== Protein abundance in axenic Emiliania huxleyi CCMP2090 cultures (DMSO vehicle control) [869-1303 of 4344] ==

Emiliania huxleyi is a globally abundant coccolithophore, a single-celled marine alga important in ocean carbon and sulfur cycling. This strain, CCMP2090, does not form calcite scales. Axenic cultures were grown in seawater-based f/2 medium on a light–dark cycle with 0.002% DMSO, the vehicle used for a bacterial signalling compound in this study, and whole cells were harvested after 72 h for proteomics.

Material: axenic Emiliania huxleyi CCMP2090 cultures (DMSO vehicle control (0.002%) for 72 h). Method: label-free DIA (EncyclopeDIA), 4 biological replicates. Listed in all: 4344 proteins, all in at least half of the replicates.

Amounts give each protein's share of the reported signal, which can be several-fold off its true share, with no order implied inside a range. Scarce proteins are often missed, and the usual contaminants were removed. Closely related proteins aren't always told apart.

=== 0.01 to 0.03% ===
symbol	description
26PFK1	Fructose-2,6-bisphophatase
A0A0D3I0J9	AMP-dependent synthetase/ligase domain-containing protein
A0A0D3I5T0	Acetyl-CoA dehydrogenase-like C-terminal domain-containing protein
A0A0D3J0B3	proline--tRNA ligase
A0A0D3J4X9	Uncharacterized protein
A0A0D3JGP6	Uncharacterized protein
A0A0D3JNX2	acetate--CoA ligase
A0A0D3KVV1	Uncharacterized protein
AP1S	AP complex subunit sigma
ASL1	Argininosuccinate lyase
BIG1	BIG1, ArfGEF of the BIG/SEC7 subfamily
CDKA	Cdc2-like protein serine/threonine kinase
CYPA1	Peptidyl-prolyl cis-trans isomerase
EHUX00137_LOCUS11343	Hsp90 chaperone protein kinase-targeting subunit
EHUX00137_LOCUS1653	Endonuclease/exonuclease/phosphatase domain-containing protein
EHUX00137_LOCUS19133	Uncharacterized protein
EHUX00137_LOCUS22984	Uncharacterized protein
EHUX00137_LOCUS25428	Small ribosomal subunit protein uS10 domain-containing protein
EHUX00137_LOCUS31555	Proteasome activator PA28 C-terminal domain-containing protein
EHUX00137_LOCUS32204	Chloroplast beta-keto acyl reductase
EHUX00137_LOCUS35305	Chromo domain-containing protein
EHUX00137_LOCUS46686	MPN domain-containing protein
EHUX00137_LOCUS47585	Uncharacterized protein
EIF6	Eukaryotic translation initiation factor 6
EMIHUDRAFT_100004	O-methyltransferase
EMIHUDRAFT_100421	Uncharacterized protein
EMIHUDRAFT_100546	Uncharacterized protein
EMIHUDRAFT_101973	CSD domain-containing protein
EMIHUDRAFT_103368	Adaptor protein ClpS core domain-containing protein
EMIHUDRAFT_103709	Uncharacterized protein
EMIHUDRAFT_105305	Suppressor of forked domain-containing protein
EMIHUDRAFT_105320	3'-5' exonuclease
EMIHUDRAFT_106750	Ankyrin repeat protein
EMIHUDRAFT_106968	indole-3-glycerol-phosphate synthase
EMIHUDRAFT_108000	Uncharacterized protein
EMIHUDRAFT_108015	Uncharacterized protein
EMIHUDRAFT_109073	Signal recognition particle subunit SRP72
EMIHUDRAFT_109596	Peptidyl-prolyl cis-trans isomerase
EMIHUDRAFT_110892	Rhodanese domain-containing protein
EMIHUDRAFT_112566	4-hydroxy-3-methylbut-2-enyl diphosphate reductase
EMIHUDRAFT_113182	Uncharacterized protein
EMIHUDRAFT_113752	protochlorophyllide reductase
EMIHUDRAFT_115332	SAM domain-containing protein
EMIHUDRAFT_115915	K Homology domain-containing protein
EMIHUDRAFT_117236	RRM domain-containing protein
EMIHUDRAFT_117742	ABC transporter domain-containing protein
EMIHUDRAFT_119128	Thioredoxin domain-containing protein
EMIHUDRAFT_121183	Peptidase S8/S53 domain-containing protein
EMIHUDRAFT_121228	ABC transporter domain-containing protein
EMIHUDRAFT_124902	Uncharacterized protein
EMIHUDRAFT_194356	DUF1499 domain-containing protein
EMIHUDRAFT_198604	Acetylornithine aminotransferase
EMIHUDRAFT_198750	Electron transfer flavo protein beta-subunit
EMIHUDRAFT_198889	Uncharacterized protein
EMIHUDRAFT_201577	SURP motif domain-containing protein
EMIHUDRAFT_202627	Uncharacterized protein
EMIHUDRAFT_202759	Uncharacterized protein
EMIHUDRAFT_204791	15-cis-phytoene synthase
EMIHUDRAFT_206643	peptidylprolyl isomerase
EMIHUDRAFT_206952	K Homology domain-containing protein
EMIHUDRAFT_208792	Uncharacterized protein
EMIHUDRAFT_210462	NAD(P)-binding domain-containing protein
EMIHUDRAFT_210547	Thioredoxin domain-containing protein
EMIHUDRAFT_211530	Uncharacterized protein
EMIHUDRAFT_211619	Uncharacterized protein
EMIHUDRAFT_213655	fumarylacetoacetase
EMIHUDRAFT_214612	UV excision repair protein RAD23
EMIHUDRAFT_215799	Uncharacterized protein
EMIHUDRAFT_215904	PDZ domain-containing protein
EMIHUDRAFT_216187	peptide-methionine (S)-S-oxide reductase
EMIHUDRAFT_216564	Light harvesting protein
EMIHUDRAFT_216700	HMG box domain-containing protein
EMIHUDRAFT_217082	Mitochondrial carrier protein
EMIHUDRAFT_218298	Proteasome subunit beta
EMIHUDRAFT_218347	peptidylprolyl isomerase
EMIHUDRAFT_219663	Phosphoglycolate phosphatase
EMIHUDRAFT_220761	Uncharacterized protein
EMIHUDRAFT_221073	RNA helicase
EMIHUDRAFT_222692	GST C-terminal domain-containing protein
EMIHUDRAFT_223221	Alcohol dehydrogenase-like N-terminal domain-containing protein
EMIHUDRAFT_224172	Uncharacterized protein
EMIHUDRAFT_224951	K Homology domain-containing protein
EMIHUDRAFT_231170	RRM domain-containing protein
EMIHUDRAFT_234878	Mitochondrial carrier protein
EMIHUDRAFT_235083	Aminopeptidase
EMIHUDRAFT_236544	HTH La-type RNA-binding domain-containing protein
EMIHUDRAFT_237289	Uncharacterized protein
EMIHUDRAFT_238582	RRM domain-containing protein
EMIHUDRAFT_242726	ShKT domain-containing protein
EMIHUDRAFT_243338	Phosphoglycerate mutase
EMIHUDRAFT_243615	Plastid lipid-associated protein/fibrillin conserved domain-containing protein
EMIHUDRAFT_244338	Nucleotidyl transferase domain-containing protein
EMIHUDRAFT_250847	Ketoreductase domain-containing protein
EMIHUDRAFT_251043	RRM domain-containing protein
EMIHUDRAFT_251808	PsbP C-terminal domain-containing protein
EMIHUDRAFT_252747	WH2 domain-containing protein
EMIHUDRAFT_254760	Uncharacterized protein
EMIHUDRAFT_257286	SAP domain-containing protein
EMIHUDRAFT_258858	threonine--tRNA ligase
EMIHUDRAFT_311681	Heat shock protein 70
EMIHUDRAFT_315400	Carboxyl-terminal processing protease
EMIHUDRAFT_316252	Small ribosomal subunit protein eS1
EMIHUDRAFT_316755	RRM domain-containing protein
EMIHUDRAFT_317236	Orotidine 5'-phosphate decarboxylase
EMIHUDRAFT_350660	Mitochondrial inner membrane protease subunit
EMIHUDRAFT_350878	Uncharacterized protein
EMIHUDRAFT_352039	Uncharacterized protein
EMIHUDRAFT_356962	Glycylpeptide N-tetradecanoyltransferase
EMIHUDRAFT_361718	Uncharacterized protein
EMIHUDRAFT_362686	RRM domain-containing protein
EMIHUDRAFT_362722	Ribosomal protein L37a
EMIHUDRAFT_363297	ABC transporter domain-containing protein
EMIHUDRAFT_363397	Uncharacterized protein
EMIHUDRAFT_363991	Uncharacterized protein
EMIHUDRAFT_364165	Uncharacterized protein
EMIHUDRAFT_365117	Peptidyl-prolyl cis-trans isomerase
EMIHUDRAFT_365420	Protein kinase domain-containing protein
EMIHUDRAFT_366357	Uncharacterized protein
EMIHUDRAFT_366867	Uncharacterized protein
EMIHUDRAFT_371332	Uncharacterized protein
EMIHUDRAFT_373005	NADH-cytochrome b5 reductase
EMIHUDRAFT_413706	SGNH hydrolase-type esterase domain-containing protein
EMIHUDRAFT_414461	Formaldehyde dehydrogenase/S-formylglutathione hydrolase
EMIHUDRAFT_414472	Phosphomannomutase
EMIHUDRAFT_415062	Succinate dehydrogenase [ubiquinone] iron-sulfur subunit, mitochondrial
EMIHUDRAFT_415505	Uncharacterized protein
EMIHUDRAFT_415549	PCI domain-containing protein
EMIHUDRAFT_415666	Serine/threonine-protein phosphatase
EMIHUDRAFT_416312	Transmembrane 9 superfamily member
EMIHUDRAFT_417071	Membrane insertase YidC/Oxa/ALB C-terminal domain-containing protein
EMIHUDRAFT_417487	CobW C-terminal domain-containing protein
EMIHUDRAFT_419034	PRP1 splicing factor N-terminal domain-containing protein
EMIHUDRAFT_420567	Homoserine dehydrogenase
EMIHUDRAFT_420918	leucine--tRNA ligase
EMIHUDRAFT_420962	Heat shock protein 70
EMIHUDRAFT_421733	Uncharacterized protein
EMIHUDRAFT_421885	Light harvesting protein
EMIHUDRAFT_422325	Putative death-specific protein with Ca binding EF hand domain
EMIHUDRAFT_423756	Uncharacterized protein
EMIHUDRAFT_423817	phosphoribosylaminoimidazolesuccinocarboxamide synthase
EMIHUDRAFT_423950	dihydroxy-acid dehydratase
EMIHUDRAFT_425211	Uncharacterized protein
EMIHUDRAFT_425780	Ubiquitin-activating enzyme E1 C-terminal domain-containing protein
EMIHUDRAFT_425817	peptidylprolyl isomerase
EMIHUDRAFT_425843	oligopeptidase A
EMIHUDRAFT_427003	Myo-inositol 2-dehydrogenase
EMIHUDRAFT_427966	Peptidase S9 prolyl oligopeptidase catalytic domain-containing protein
EMIHUDRAFT_428168	Translation factor GUF1 homolog, mitochondrial
EMIHUDRAFT_428226	Peptidase M16
EMIHUDRAFT_428552	Eukaryotic peptide chain release factor GTP-binding subunit
EMIHUDRAFT_429040	acetyl-CoA C-acetyltransferase
EMIHUDRAFT_429248	Acetyl-CoA carboxylase
EMIHUDRAFT_431101	CTP synthase
EMIHUDRAFT_431117	GrpE protein homolog
EMIHUDRAFT_431858	SAM domain-containing protein
EMIHUDRAFT_432160	Uncharacterized protein
EMIHUDRAFT_432195	Uncharacterized protein
EMIHUDRAFT_432719	Uncharacterized protein
EMIHUDRAFT_432765	CS domain-containing protein
EMIHUDRAFT_432780	Methyltransferase
EMIHUDRAFT_433371	Uncharacterized protein
EMIHUDRAFT_433509	catechol O-methyltransferase
EMIHUDRAFT_434204	Uncharacterized protein
EMIHUDRAFT_434327	Rieske domain-containing protein
EMIHUDRAFT_434384	K Homology domain-containing protein
EMIHUDRAFT_434520	acetylglutamate kinase
EMIHUDRAFT_434525	VDE lipocalin domain-containing protein
EMIHUDRAFT_434541	Serine/threonine protein phosphatase 2A regulatory subunit
EMIHUDRAFT_434640	GDP-mannose 4,6-dehydratase
EMIHUDRAFT_434731	WW domain-containing protein
EMIHUDRAFT_434886	Nucleolar protein 56
EMIHUDRAFT_435158	enoyl-[acyl-carrier-protein] reductase
EMIHUDRAFT_435359	Uncharacterized protein
EMIHUDRAFT_435430	C2 domain-containing protein
EMIHUDRAFT_435504	EF-hand domain-containing protein
EMIHUDRAFT_435521	ABC1 atypical kinase-like domain-containing protein
EMIHUDRAFT_435533	Putative peroxisomal membrane protein
EMIHUDRAFT_435990	Light harvesting protein
EMIHUDRAFT_436025	Uncharacterized protein
EMIHUDRAFT_436097	NAD(P)-binding domain-containing protein
EMIHUDRAFT_436330	orotate phosphoribosyltransferase
EMIHUDRAFT_436342	FCP1 homology domain-containing protein
EMIHUDRAFT_436974	Fungal lipase-type domain-containing protein
EMIHUDRAFT_437125	Retinol dehydrogenase
EMIHUDRAFT_437897	Glutathione S-transferase
EMIHUDRAFT_437926	Isobutyryl-CoA dehydrogenase, mitochondrial
EMIHUDRAFT_438145	VWFA domain-containing protein
EMIHUDRAFT_438290	Uncharacterized protein
EMIHUDRAFT_438450	Small nuclear ribonucleoprotein Sm D3
EMIHUDRAFT_438678	Phytanoyl-CoA dioxygenase
EMIHUDRAFT_438690	Uncharacterized protein
EMIHUDRAFT_438723	Uncharacterized protein
EMIHUDRAFT_439006	Taurine catabolism dioxygenase-like protein
EMIHUDRAFT_439568	Uncharacterized protein
EMIHUDRAFT_439754	SAP domain-containing protein
EMIHUDRAFT_440256	Coenzyme Q-binding protein COQ10 START domain-containing protein
EMIHUDRAFT_440918	DUF2470 domain-containing protein
EMIHUDRAFT_441330	Uncharacterized protein
EMIHUDRAFT_441394	Carboxymuconolactone decarboxylase-like domain-containing protein
EMIHUDRAFT_441563	Eukaryotic translation initiation factor 3 subunit K
EMIHUDRAFT_441623	Uncharacterized protein
EMIHUDRAFT_441629	Electron transfer flavoprotein subunit alpha
EMIHUDRAFT_441654	ATP-dependent (S)-NAD(P)H-hydrate dehydratase
EMIHUDRAFT_441722	glutamine--tRNA ligase
EMIHUDRAFT_441908	Endoplasmic reticulum resident protein 29 C-terminal domain-containing protein
EMIHUDRAFT_442248	Uncharacterized protein
EMIHUDRAFT_442325	STI1 domain-containing protein
EMIHUDRAFT_442828	Electron transfer flavoprotein-ubiquinone oxidoreductase
EMIHUDRAFT_442892	Methyltransferase type 11 domain-containing protein
EMIHUDRAFT_443181	SKI-interacting protein SKIP SNW domain-containing protein
EMIHUDRAFT_443440	ABC transporter domain-containing protein
EMIHUDRAFT_443737	Uncharacterized protein
EMIHUDRAFT_444122	Uncharacterized protein
EMIHUDRAFT_444211	Uncharacterized protein
EMIHUDRAFT_444321	asparagine--tRNA ligase
EMIHUDRAFT_444341	Uncharacterized protein
EMIHUDRAFT_44452	Mitochondrial carrier
EMIHUDRAFT_445218	Tryptophan synthase beta chain-like PALP domain-containing protein
EMIHUDRAFT_445645	DJ-1/PfpI domain-containing protein
EMIHUDRAFT_445978	Uncharacterized protein
EMIHUDRAFT_446457	Uncharacterized protein
EMIHUDRAFT_446487	fructose-bisphosphate aldolase
EMIHUDRAFT_446966	Fructose-bisphosphatase
EMIHUDRAFT_447089	Uncharacterized protein
EMIHUDRAFT_447400	peptidylprolyl isomerase
EMIHUDRAFT_447541	Hsp70-interacting protein N-terminal domain-containing protein
EMIHUDRAFT_447544	Uncharacterized protein
EMIHUDRAFT_447670	ATP-grasp domain-containing protein
EMIHUDRAFT_448149	Formaldehyde dehydrogenase/S-formylglutathione hydrolase
EMIHUDRAFT_448179	DUF1995 domain-containing protein
EMIHUDRAFT_448185	1,3-beta-glucan synthase
EMIHUDRAFT_448189	Ubiquitin-like domain-containing protein
EMIHUDRAFT_448425	Protein kinase domain-containing protein
EMIHUDRAFT_448744	Uncharacterized protein
EMIHUDRAFT_448819	Flagellar associated protein
EMIHUDRAFT_448870	Phospholipase A-2-activating protein
EMIHUDRAFT_449470	Uncharacterized protein
EMIHUDRAFT_449552	Helicase ATP-binding domain-containing protein
EMIHUDRAFT_449962	Uncharacterized protein
EMIHUDRAFT_450395	proline--tRNA ligase
EMIHUDRAFT_450620	Prolyl oligopeptidase
EMIHUDRAFT_450770	NADH dehydrogenase iron-sulfur protein 3, mitochodrial
EMIHUDRAFT_450994	Uncharacterized protein
EMIHUDRAFT_451200	Uncharacterized protein
EMIHUDRAFT_451481	DNA-directed RNA polymerase subunit
EMIHUDRAFT_451733	MPN domain-containing protein
EMIHUDRAFT_451950	enoyl-[acyl-carrier-protein] reductase
EMIHUDRAFT_452284	5'-nucleotidase
EMIHUDRAFT_452451	Uncharacterized protein
EMIHUDRAFT_452733	NAD-dependent epimerase/dehydratase domain-containing protein
EMIHUDRAFT_452937	Plastid lipid-associated protein/fibrillin conserved domain-containing protein
EMIHUDRAFT_453465	Macro domain-containing protein
EMIHUDRAFT_453508	phenylalanine--tRNA ligase
EMIHUDRAFT_453643	Uncharacterized protein
EMIHUDRAFT_454011	Aldose 1-epimerase
EMIHUDRAFT_454816	Uncharacterized protein
EMIHUDRAFT_454829	Peptidase M3A/M3B catalytic domain-containing protein
EMIHUDRAFT_454920	Uncharacterized protein
EMIHUDRAFT_455965	Glutamate-1-semialdehyde 2,1-aminomutase
EMIHUDRAFT_456050	Uncharacterized protein
EMIHUDRAFT_456116	ABC transporter domain-containing protein
EMIHUDRAFT_456187	26S proteasome regulatory subunit 7-like OB domain-containing protein
EMIHUDRAFT_456273	Uncharacterized protein
EMIHUDRAFT_456568	Peptidase S49 domain-containing protein
EMIHUDRAFT_457106	ABC1 atypical kinase-like domain-containing protein
EMIHUDRAFT_457292	PCI domain-containing protein
EMIHUDRAFT_457672	Putative aminotransferase
EMIHUDRAFT_457898	Band 7 domain-containing protein
EMIHUDRAFT_458298	Adenylosuccinate lyase PurB C-terminal domain-containing protein
EMIHUDRAFT_458800	Glycerol-3-phosphate dehydrogenase NAD-dependent N-terminal domain-containing protein
EMIHUDRAFT_459428	Uncharacterized protein
EMIHUDRAFT_459442	Tryptophan synthase beta chain-like PALP domain-containing protein
EMIHUDRAFT_459558	DUF1517 domain-containing protein
EMIHUDRAFT_460669	Nucleoplasmin-like domain-containing protein
EMIHUDRAFT_460946	Amino acid transporter transmembrane domain-containing protein
EMIHUDRAFT_461196	Histone deacetylase interacting domain-containing protein
EMIHUDRAFT_461445	Spermidine synthase
EMIHUDRAFT_462265	leucine--tRNA ligase
EMIHUDRAFT_462848	Terpene cyclase/mutase family member
EMIHUDRAFT_463036	PCI domain-containing protein
EMIHUDRAFT_463324	T-complex protein 1 subunit delta
EMIHUDRAFT_463669	Transglutaminase-like domain-containing protein
EMIHUDRAFT_463702	p-aminobenzoic acid synthase
EMIHUDRAFT_464382	Uncharacterized protein
EMIHUDRAFT_464903	Caffeoyl-CoA O-methyltransferase
EMIHUDRAFT_465182	Uncharacterized protein
EMIHUDRAFT_465631	polyribonucleotide nucleotidyltransferase
EMIHUDRAFT_466113	RRM domain-containing protein
EMIHUDRAFT_466725	Glycoside hydrolase family 2 catalytic domain-containing protein
EMIHUDRAFT_467137	AMP nucleosidase
EMIHUDRAFT_467330	DHHA2 domain-containing protein
EMIHUDRAFT_467518	Sugar phosphate transporter domain-containing protein
EMIHUDRAFT_467616	Uncharacterized protein
EMIHUDRAFT_467753	ABC transporter
EMIHUDRAFT_468029	Transmembrane 9 superfamily member
EMIHUDRAFT_468400	TOG domain-containing protein
EMIHUDRAFT_468829	Amino acid transporter transmembrane domain-containing protein
EMIHUDRAFT_469085	Thioredoxin domain-containing protein
EMIHUDRAFT_469452	eIF3a PCI domain-containing protein
EMIHUDRAFT_469914	Uncharacterized protein
EMIHUDRAFT_469924	Aminotransferase class I/classII large domain-containing protein
EMIHUDRAFT_470643	Phosphoribosylformylglycinamidine synthase
EMIHUDRAFT_471310	Tyrosinase copper-binding domain-containing protein
EMIHUDRAFT_471402	Uncharacterized protein
EMIHUDRAFT_49271	K Homology domain-containing protein
EMIHUDRAFT_50610	Large ribosomal subunit protein uL18 C-terminal eukaryotes domain-containing protein
EMIHUDRAFT_521922	Phosphoenolpyruvate carboxylase
EMIHUDRAFT_53510	aspartate carbamoyltransferase
EMIHUDRAFT_558050	Glycosyltransferase, family 29
EMIHUDRAFT_55830	Proteasome subunit alpha type
EMIHUDRAFT_59853	2Fe-2S ferredoxin-type domain-containing protein
EMIHUDRAFT_61926	HIT domain-containing protein
EMIHUDRAFT_62327	Histidinol dehydrogenase
EMIHUDRAFT_63485	protochlorophyllide reductase
EMIHUDRAFT_64403	Obg-like ATPase 1
EMIHUDRAFT_65105	Uncharacterized protein
EMIHUDRAFT_65938	isoleucine--tRNA ligase
EMIHUDRAFT_68433	Methionyl-tRNA formyltransferase, mitochondrial
EMIHUDRAFT_68698	60S ribosomal protein L39
EMIHUDRAFT_69975	Prolyl endopeptidase
EMIHUDRAFT_74049	Actin
EMIHUDRAFT_74977	Amine oxidase
EMIHUDRAFT_75032	H(+)-exporting diphosphatase
EMIHUDRAFT_77213	Ribosomal protein L19
EMIHUDRAFT_94882	Proteasome subunit alpha type
EMIHUDRAFT_95010	Uncharacterized protein
EMIHUDRAFT_95285	Uncharacterized protein
EMIHUDRAFT_98396	Methyltransferase type 11 domain-containing protein
EMIHUDRAFT_98444	Uncharacterized protein
FH	fumarate hydratase
HMGR2	3-hydroxy-3-methylglutaryl coenzyme A reductase
IPR1	Inositol-1,4,5-triphosphate receptor
Lhcf28	Light harvesting protein
NAD-ME_2	Malic enzyme
NAR3	Putative formate/nitrite transporter
NII1	Ferredoxin--nitrite reductase, chloroplastic
OCT1	ornithine carbamoyltransferase
PDS3	Phytoene desaturase
PGK1	Phosphoglycerate kinase
PGM_PMM	phosphoglucomutase (alpha-D-glucose-1,6-bisphosphate-dependent)
PGP1	Phosphoglycolate phosphatase
PYRK2	Pyruvate kinase
Rab2-1	Rab2, rab family GTPase
Rab5b-2	GTP-binding protein
rpoB	DNA-directed RNA polymerase subunit beta
SEC24B	Secretory protein 24B
TK	Transketolase

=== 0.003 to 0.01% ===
symbol	name
A0A0D3JE27	RNA helicase
EHUX00137_LOCUS10202	Proteasome subunit beta
EHUX00137_LOCUS601	Ketopantoate reductase C-terminal domain-containing protein
EMIHUDRAFT_101295	Uncharacterized protein
EMIHUDRAFT_105797	CS domain-containing protein
EMIHUDRAFT_106258	Uncharacterized protein
EMIHUDRAFT_106752	Uncharacterized protein
EMIHUDRAFT_111046	peptidylprolyl isomerase
EMIHUDRAFT_114244	Uncharacterized protein
EMIHUDRAFT_115029	EF-hand domain-containing protein
EMIHUDRAFT_204045	(S)-ureidoglycine aminohydrolase cupin domain-containing protein
EMIHUDRAFT_208172	tRNA-binding domain-containing protein
EMIHUDRAFT_213368	Uncharacterized protein
EMIHUDRAFT_217317	Glycerol-3-phosphate dehydrogenase [NAD(+)]
EMIHUDRAFT_218410	Agenet domain-containing protein
EMIHUDRAFT_219448	Rubredoxin-like domain-containing protein
EMIHUDRAFT_224594	VOC domain-containing protein
EMIHUDRAFT_225047	ATP-grasp domain-containing protein
EMIHUDRAFT_241727	Thioesterase domain-containing protein
EMIHUDRAFT_243707	PH domain-containing protein
EMIHUDRAFT_247902	Uncharacterized protein
EMIHUDRAFT_247904	Uncharacterized protein
EMIHUDRAFT_248473	Eukaryotic translation initiation factor 2A
EMIHUDRAFT_351312	Serine/threonine-protein phosphatase
EMIHUDRAFT_356837	Uncharacterized protein
EMIHUDRAFT_358269	Uncharacterized protein
EMIHUDRAFT_362850	RRM domain-containing protein
EMIHUDRAFT_363263	SUI1 domain-containing protein
EMIHUDRAFT_364946	Proteasome subunit beta
EMIHUDRAFT_365614	sphingolipid C(9)-methyltransferase
EMIHUDRAFT_368369	Methyltransferase
EMIHUDRAFT_371798	PsbP C-terminal domain-containing protein
EMIHUDRAFT_417313	Ornithine aminotransferase
EMIHUDRAFT_418536	Clp R domain-containing protein
EMIHUDRAFT_419061	UDP-glucose 4-epimerase
EMIHUDRAFT_424494	50S ribosomal protein L32, chloroplastic
EMIHUDRAFT_426418	Palmitoyl-protein thioesterase 1
EMIHUDRAFT_429366	2-isopropylmalate synthase
EMIHUDRAFT_429577	Thioredoxin domain-containing protein
EMIHUDRAFT_430018	Transmembrane 9 superfamily member
EMIHUDRAFT_434393	AB hydrolase-1 domain-containing protein
EMIHUDRAFT_434469	Uncharacterized protein
EMIHUDRAFT_434969	Uncharacterized protein
EMIHUDRAFT_435327	PPM-type phosphatase domain-containing protein
EMIHUDRAFT_435590	COP9 signalosome complex subunit 3
EMIHUDRAFT_435778	Long-chain specific acyl-CoA dehydrogenase
EMIHUDRAFT_436182	S-formylglutathione hydrolase
EMIHUDRAFT_437409	26S proteasome regulatory subunit RPN10
EMIHUDRAFT_438507	Uncharacterized protein
EMIHUDRAFT_439197	Uncharacterized protein
EMIHUDRAFT_442172	Cysteine synthase
EMIHUDRAFT_442242	SBPase
EMIHUDRAFT_442908	glutathione transferase
EMIHUDRAFT_445469	Pectinesterase inhibitor domain-containing protein
EMIHUDRAFT_449018	Kringle domain-containing protein
EMIHUDRAFT_44977	T-complex protein 1 subunit gamma
EMIHUDRAFT_449789	Heat shock protein 70
EMIHUDRAFT_450630	RRM domain-containing protein
EMIHUDRAFT_451418	ADP,ATP carrier protein
EMIHUDRAFT_451817	Uncharacterized protein
EMIHUDRAFT_452662	Anaphase-promoting complex subunit 4 WD40 domain-containing protein
EMIHUDRAFT_453147	Histone deacetylase
EMIHUDRAFT_453665	ABC transporter domain-containing protein
EMIHUDRAFT_455603	glycerol-3-phosphate dehydrogenase
EMIHUDRAFT_456543	glutamate-5-semialdehyde dehydrogenase
EMIHUDRAFT_457466	non-specific serine/threonine protein kinase
EMIHUDRAFT_460773	Uncharacterized protein
EMIHUDRAFT_461019	protein disulfide-isomerase
EMIHUDRAFT_461575	Uncharacterized protein
EMIHUDRAFT_462816	ubiquitinyl hydrolase 1
EMIHUDRAFT_462917	Glutamyl-tRNA reductase
EMIHUDRAFT_463546	Uncharacterized protein
EMIHUDRAFT_463753	ABC transporter
EMIHUDRAFT_464026	26S proteasome non-ATPase regulatory subunit 2 homolog
EMIHUDRAFT_471004	UBC core domain-containing protein
EMIHUDRAFT_471409	Uncharacterized protein
EMIHUDRAFT_49307	Helicase C-terminal domain-containing protein
EMIHUDRAFT_67636	Branchpoint-bridging protein
EMIHUDRAFT_68651	Squalene synthase
EMIHUDRAFT_69888	50S ribosomal protein L28
EMIHUDRAFT_71170	Sm domain-containing protein
EMIHUDRAFT_99818	Uncharacterized protein
Lhcf36	Light-harvesting family
Lhcf53	Light harvesting protein
MAPK4	Mitogen-activated protein kinase
rps16	Small ribosomal subunit protein bS16c
SEC24A	Secretory protein 24A
VPS35	Vacuolar protein sorting-associated protein 35